SHexCer 18:1;O2/20:0;O

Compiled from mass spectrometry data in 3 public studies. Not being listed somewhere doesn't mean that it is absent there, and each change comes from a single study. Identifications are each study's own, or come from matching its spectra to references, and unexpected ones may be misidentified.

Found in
• basal ganglia (Mus musculus) [2 studies]
• cerebellum (Mus musculus) [2 studies]
• hippocampus (Mus musculus) [2 studies]
• hypothalamus (Mus musculus) [2 studies]
• medulla (Mus musculus) [2 studies]
• midbrain (Mus musculus) [2 studies]
• pons (Mus musculus) [2 studies]
• thalamus (Mus musculus) [2 studies]
• cerebral cortex (Mus musculus) [1 study]
• olfactory bulb (Mus musculus) [1 study]
• cerebrum (Mus musculus) [1 study]

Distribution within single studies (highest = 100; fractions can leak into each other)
• Mus musculus: thalamus 100, pons 95, hypothalamus 95, basal ganglia 92, down to olfactory bulb 39

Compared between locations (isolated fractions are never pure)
• olfactory bulb vs cerebral cortex — brain regions of 92-week-old wild-type C57BL/6N mice — 2× lower (n=15)